Title: Streptomyces coelicolor LuxR family two-component response regulator (SCO0204)

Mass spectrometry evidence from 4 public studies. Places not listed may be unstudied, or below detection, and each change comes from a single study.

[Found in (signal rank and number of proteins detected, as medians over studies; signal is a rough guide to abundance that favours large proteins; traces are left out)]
cultured cells: #620 of 1900 (4 studies, 230 to 970)

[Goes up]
Streptomyces coelicolor colonies grown on SFM agar; strain 2H1I vs wild type: 10x (n=3)
Streptomyces coelicolor colonies grown on SFM agar; strain 8H1B vs wild type: 7.9x (n=3)
Streptomyces coelicolor colonies grown on SFM agar; strain 9H1B vs wild type: 8.1x (n=3)

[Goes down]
Streptomyces coelicolor colonies grown on SFM agar; strain 9H1A vs wild type: 4.2x (n=3)